Homo sapiens C12orf57 (Protein C10) (entries 1 to 209 of 419)

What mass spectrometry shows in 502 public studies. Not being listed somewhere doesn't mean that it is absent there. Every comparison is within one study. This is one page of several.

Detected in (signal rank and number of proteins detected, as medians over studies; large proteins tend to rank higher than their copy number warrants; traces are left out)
- NT2-D1 cells: no. 730 of 4800 (1 study)
- NT2 cells: no. 820 of 6100 (2 studies, 560 to 1100)
- motor cortex: no. 660 of 3000 (1 study)
- double-positive cells: no. 1000 of 5800 (1 study)
- neurons: no. 1000 of 5800 (1 study)
- hTERT RPE-1 cells: no. 1100 of 6100 (2 studies, 870 to 1300)
- T24 cells: no. 1100 of 6100 (2 studies, 980 to 1300)
- HMEC-1 cells: no. 900 of 3300 (1 study)
- H4 cells: no. 1100 of 5100 (1 study)
- urinary bladder: no. 1100 of 4600 (1 study)
- MD55A3 cells: no. 1500 of 7700 (1 study)
- SU-DIPGXIII cells: no. 900 of 2600 (1 study)
- Flp-In 293 cells: no. 1600 of 7700 (1 study)
- colon cancer cells: no. 1500 of 6100 (1 study)
- SK-N-BE(2)-C cells: no. 1300 of 4700 (1 study)
- OVCAR-8 cells: no. 1500 of 6000 (1 study)
- subplate: no. 570 of 830 (1 study)
- KMS-34 cells: no. 1400 of 4700 (1 study)
- telencephalic organoids: no. 1600 of 5900 (1 study)
- AMO-1 cells: no. 1500 of 5300 (1 study)
- HK-2 cells: no. 1400 of 4600 (2 studies, 660 to 2100)
- neural progenitor cells: no. 1700 of 6500 (4 studies, 1200 to 2100)
- SCaBER cells: no. 1500 of 5400 (1 study)
- urothelial cells (Homo sapiens with BK polyomavirus): no. 1900 of 7500 (1 study)
- mesenchymal stem cells: no. 1900 of 6900 (2 studies, 1200 to 2500)
- cardiac endothelial cells: no. 2100 of 8400 (1 study)
- urothelial cells: no. 2000 of 7500 (1 study)
- SK-OV-3 cells: no. 1200 of 2800 (4 studies, 70 to 2300)
- aortic endothelial cells: no. 2100 of 8600 (1 study)
- BT-474 cells: no. 2100 of 8000 (2 studies, 2000 to 2100)
- LP-1 cells: no. 2100 of 8100 (1 study)
- BE(2)-C cells: no. 1400 of 3500 (1 study)
- Jurkat cells: no. 1900 of 6200 (15 studies, middle half 1300 to 2200)
- A431 cells: no. 1400 of 3400 (2 studies, 930 to 1900)
- HUVEC: no. 2200 of 8500 (3 studies, 1300 to 3800)
- bone marrow mesenchymal stem cells: no. 1000 of 1700 (1 study)
- cholangiocytes: no. 2100 of 7500 (1 study)
- cancer cell lines: no. 2100 of 6900 (2 studies, 1300 to 2900)
- 2102Ep cells: no. 1400 of 3200 (1 study)
- H1299 cells: no. 2200 of 7300 (3 studies, 1400 to 4100)
- DLD-1 cells: no. 2000 of 6400 (4 studies, 1900 to 2600)
- melanoma cells: no. 2200 of 7400 (1 study)
- liver endothelial cells: no. 2300 of 8400 (1 study)
- iPS cells: no. 2200 of 7100 (2 studies, 1700 to 2700)
- brain endothelial cells: no. 2400 of 8500 (1 study)
- H9 embryonic stem cells: no. 1700 of 4600 (1 study)
- lung endothelial cells: no. 2400 of 8500 (1 study)
- kidney endothelial cells: no. 2400 of 8500 (1 study)
- hESC-derived organoids: no. 2200 of 7200 (1 study)
- HEK293 Flp-In cells: no. 2400 of 8400 (1 study)
- BJ fibroblasts: no. 1300 of 2500 (1 study)
- CaOV3 cells: no. 1900 of 5000 (1 study)
- left ventricle: no. 1900 of 5000 (3 studies, 1300 to 2600)
- iPSC-derived neurons: no. 2100 of 6600 (3 studies, 1900 to 4800)
- BT40 cells: no. 1800 of 4600 (1 study)
- OPM-2 cells: no. 2400 of 8100 (1 study)
- dental pulp stem cells: no. 1800 of 4400 (1 study)
- HPB-ALL cells: no. 1500 of 3200 (1 study)
- SUP-T1 cells: no. 1400 of 2700 (2 studies, 1200 to 1500)
- ChiPS4 cells: no. 1700 of 3900 (1 study)
- neural stem cells: no. 2500 of 8400 (2 studies, 2200 to 2700)
- blood outgrowth endothelial cells: no. 2500 of 8300 (1 study)
- cortical neurons: no. 1300 of 2200 (1 study)
- U2OS cells: no. 2200 of 6700 (10 studies, middle half 1500 to 2900)
- U251 cells: no. 2000 of 5400 (3 studies, 1700 to 3500)
- 22Rv1 cells: no. 1900 of 4700 (4 studies, 1200 to 3700)
- amygdala: no. 1100 of 1700 (1 study)
- T-ALL cells: no. 2400 of 7500 (1 study)
- SW480 cells: no. 2600 of 8500 (3 studies, 2100 to 3300)
- NB1 cells: no. 2600 of 8300 (2 studies, 1200 to 3900)
- CCRF-CEM cells: no. 1700 of 3600 (1 study)
- left atrium: no. 2000 of 5300 (1 study)
- A2780 cells: no. 2200 of 6100 (4 studies, 720 to 2500)
- induced pluripotent stem cells: no. 2400 of 7200 (7 studies, 1200 to 3200)
- RD cells: no. 2500 of 7700 (2 studies, 1600 to 3400)
- KGN cells: no. 1800 of 4100 (3 studies, 1600 to 2600)
- coronary artery smooth muscle cells: no. 1800 of 3800 (1 study)
- dermal fibroblasts: no. 2200 of 5800 (5 studies, 1700 to 2600)
- RKO cells: no. 2300 of 6500 (4 studies, 1400 to 3400)
- intrahepatic cholangiocarcinoma cell lines: no. 1500 of 2700 (1 study)
- renal proximal tubular epithelial cells: no. 2500 of 7500 (1 study)
- LNCaP cells: no. 2500 of 7600 (2 studies, 2000 to 3000)
- teratoma: no. 1700 of 3400 (1 study)
- Ewing sarcoma cells: no. 2500 of 7300 (1 study)
- NALM-6 cells: no. 2600 of 8100 (1 study)
- renal proximal tubular epithelial cells (Homo sapiens with BK polyomavirus): no. 2600 of 7500 (1 study)
- pancreatic stellate cells: no. 2000 of 4200 (1 study)
- HUVEC-CS cells: no. 2300 of 5900 (1 study)
- olfactory neuroepithelial cells: no. 1600 of 2900 (1 study)
- coronary artery endothelial cells: no. 2100 of 4700 (3 studies, 1500 to 3000)
- HMC3 cells: no. 2700 of 8100 (2 studies, 1700 to 3800)
- neuroblastoma cells: no. 1900 of 3800 (1 study)
- NCI-H23 cells: no. 2300 of 5400 (2 studies, 1300 to 3200)
- HEK293T cells (Homo sapiens with Severe acute respiratory syndrome coronavirus 2): no. 2200 of 5200 (1 study)
- SH-SY5Y cells: no. 2700 of 7500 (9 studies, middle half 1400 to 4900)
- RPMI-8226 cells: no. 2400 of 6200 (2 studies, 1900 to 3000)
- carotid artery: no. 1400 of 2200 (1 study)
- skeletal muscle myotubes: no. 1800 of 3400 (2 studies, 1600 to 2000)
- gingival fibroblasts (Homo sapiens with Human alphaherpesvirus 1): no. 2300 of 5200 (1 study)
- NIH:OVCAR-3 cells: no. 2200 of 4900 (1 study)
- endothelial colony forming cells: no. 2900 of 8300 (1 study)
- frontal lobe: no. 1700 of 3000 (1 study)
- BJ-5ta cells: no. 2600 of 6400 (1 study)
- SGBS preadipocytes: no. 1600 of 2600 (1 study)
- temporal lobe: no. 2000 of 3800 (1 study)
- lentoid bodies: no. 3000 of 8700 (1 study)
- iPSC-derived dopaminergic neurons: no. 3000 of 8800 (1 study)
- LUHMES cells: no. 2200 of 4700 (2 studies, 1500 to 2900)
- right atrium: no. 2400 of 5200 (2 studies, 1700 to 3000)
- EA.hy926 cells: no. 2900 of 7900 (2 studies, 2800 to 3000)
- brainstem organoids: no. 1800 of 3000 (1 study)
- MCF-7 cells: no. 2200 of 4700 (19 studies, middle half 1600 to 2900)
- MDA-MB-231 cells: no. 2300 of 4700 (11 studies, middle half 2000 to 3300)
- synovial fibroblasts: no. 2100 of 4100 (2 studies, 910 to 3300)
- A549 cells (Homo sapiens with Simian adenovirus Y25 with Severe acute respiratory syndrome coronavirus 2): no. 2700 of 6400 (1 study)
- HEK293T cells: no. 2600 of 6300 (18 studies, middle half 1900 to 3400)
- NCI-H1650 cells: no. 1900 of 3300 (1 study)
- SK-MEL-239 cells: no. 2300 of 4700 (1 study)
- DAOY cells: no. 2800 of 7000 (1 study)
- MM.1S cells: no. 2500 of 5400 (6 studies, 1100 to 3000)
- MOLT-4 cells: no. 2700 of 6100 (1 study)
- PSN1 cells: no. 3200 of 8900 (1 study)
- organotypic epidermis: no. 2800 of 6700 (1 study)
- SKOV3-IP1 cells: no. 2800 of 6300 (1 study)
- cancer-associated fibroblasts: no. 2800 of 6400 (1 study)
- cardiac organoids: no. 2800 of 6600 (1 study)
- HMy2.C1R cells: no. 3100 of 7700 (1 study)
- medulloblastoma: no. 3000 of 7200 (1 study)
- EBC-1 cells: no. 2500 of 5000 (2 studies, 1500 to 3400)
- OV81.2 cells: no. 3000 of 7200 (1 study)
- iPSC-derived cardiomyocytes: no. 2800 of 6400 (4 studies, 1800 to 4300)
- cardiac microtissue: no. 2000 of 3300 (1 study)
- glioblastoma cells: no. 2900 of 6800 (4 studies, 1500 to 4400)
- ECRF24 cells: no. 2000 of 3300 (1 study)
- HCT116 cells: no. 2700 of 5800 (22 studies, middle half 2400 to 3600)
- MelJuSo cells: no. 2900 of 6700 (1 study)
- SUM159PT cells: no. 2800 of 6000 (4 studies, 1600 to 3900)
- HEL cells: no. 2700 of 5500 (1 study)
- MRC-5 cells: no. 2500 of 4700 (2 studies, 1600 to 3400)
- ACHN cells: no. 2100 of 3400 (1 study)
- IGROV1 cells: no. 2600 of 5200 (1 study)
- U-87 MG cells: no. 2600 of 5200 (2 studies, 1100 to 4100)
- A1847 cells: no. 2400 of 4400 (1 study)
- T cells: no. 1900 of 2800 (1 study)
- A549 cells (Homo sapiens with Severe acute respiratory syndrome coronavirus 2): no. 2700 of 5500 (2 studies, 2200 to 3200)
- H226 cells: no. 2000 of 3100 (1 study)
- HEK293 cells: no. 3000 of 6600 (23 studies, middle half 1800 to 3600)
- bone marrow mesenchymal stromal cells: no. 2800 of 5800 (1 study)
- JHOC-5 cells: no. 2600 of 5100 (1 study)
- brain microvascular endothelial cells: no. 2600 of 5100 (4 studies, 2200 to 3100)
- Huh7 cells: no. 3100 of 7200 (5 studies, 1700 to 6200)
- cerebral organoids: no. 2900 of 6100 (5 studies, 2200 to 3800)
- WM239A cells: no. 3100 of 7200 (1 study)
- endothelial cells: no. 2400 of 4300 (1 study)
- Huh7 xenograft tumor (Homo sapiens with Mus musculus): no. 2500 of 4400 (1 study)
- umbilical vein endothelial cells: no. 2900 of 5900 (3 studies, 2400 to 3100)
- low-grade serous ovarian carcinoma cell lines: no. 2800 of 5500 (1 study)
- A549 cells (Homo sapiens with Influenza A virus): no. 2800 of 5600 (3 studies, 1700 to 3300)
- A549 cells: no. 3000 of 6500 (17 studies, middle half 2100 to 3700)
- luminal progenitor cells: no. 2900 of 5800 (1 study)
- Panc-1 cells: no. 3300 of 7800 (3 studies, 2100 to 5600)
- ERα-CALUX cells: no. 2600 of 4700 (1 study)
- MEG-01 cells: no. 3200 of 7400 (1 study)
- THP-1 cells: no. 2900 of 6100 (4 studies, 2100 to 3300)
- skin: no. 2700 of 5200 (3 studies, 2100 to 3500)
- OVSAHO cells: no. 2700 of 5000 (1 study)
- A375 cells: no. 3000 of 6200 (8 studies, middle half 1600 to 3600)
- skin-derived mast cells: no. 2400 of 4100 (1 study)
- AGS cells: no. 3000 of 6400 (2 studies, 2900 to 3200)
- RPE1 cells: no. 2300 of 3700 (2 studies, 1900 to 2800)
- QBI-293 cells: no. 3200 of 7000 (1 study)
- K029A cells: no. 3000 of 6300 (1 study)
- SK-N-BE(2) cells (Homo sapiens with Human alphaherpesvirus 3): no. 2900 of 5600 (1 study)
- myoblasts: no. 2200 of 3400 (1 study)
- 1321N1 cells: no. 4000 of 11000 (1 study)
- lung microvascular endothelial cells: no. 2600 of 4600 (1 study)
- KURAMOCHI cells: no. 2800 of 5100 (1 study)
- aortic valve: no. 2400 of 3800 (1 study)
- skin fibroblasts: no. 2600 of 4500 (3 studies, 2300 to 3100)
- K562 cells: no. 3200 of 7000 (9 studies, middle half 2800 to 3500)
- MIA PaCa-2 cells: no. 2900 of 5600 (6 studies, 1200 to 3400)
- cerebral cortex: no. 2200 of 3300 (2 studies, 600 to 3900)
- heart left ventricle: no. 3200 of 6800 (2 studies, 2800 to 3600)
- Kasumi-1 cells: no. 3000 of 5900 (1 study)
- HaCaT cells: no. 3600 of 8400 (3 studies, 3500 to 5500)
- MCF7 and T47D cells: no. 3400 of 7400 (1 study)
- iPSC-derived cardiomyocyte differentiation culture: no. 2600 of 4400 (1 study)
- A549-hACE2 cells: no. 3200 of 6700 (1 study)
- SNU-C5 cells (Homo sapiens with Escherichia coli): no. 3800 of 9100 (1 study)
- keratinocytes: no. 2600 of 4100 (2 studies, 2300 to 2800)
- hippocampus: no. 2500 of 4100 (1 study)
- ES-2 cells: no. 2800 of 4800 (1 study)
- HBEC3-KT cells: no. 2700 of 4600 (1 study)
- femoral artery: no. 2400 of 3600 (1 study)
- A673 cells: no. 3200 of 6300 (1 study)
- A-498 cells: no. 2900 of 5300 (2 studies, 2100 to 3800)
- high-grade glioma: no. 2700 of 4600 (1 study)
- lung: no. 3600 of 7800 (2 studies, 2800 to 4300)
- HT-29 cells: no. 3900 of 9100 (3 studies, 2400 to 5200)
- bone marrow mesenchymal progenitor cells: no. 2400 of 3500 (1 study)
- colon organoids: no. 3400 of 6800 (1 study)
- SNU-C5 cells: no. 3600 of 8000 (1 study)
- parietal cortex: no. 2500 of 3700 (1 study)
- embryoid bodies: no. 3500 of 7200 (1 study)
- A549-hACE2 cells (Homo sapiens with Severe acute respiratory syndrome coronavirus 2): no. 3400 of 6700 (1 study)
- H4 neuroglioma cells: no. 2400 of 3500 (1 study)
- LOUCY cells: no. 2500 of 3600 (1 study)
- fibroblasts (Homo sapiens with human cytomegalovirus): no. 3300 of 6600 (1 study)
- AC16 cells (Homo sapiens with Severe acute respiratory syndrome coronavirus 2): no. 2700 of 4400 (1 study)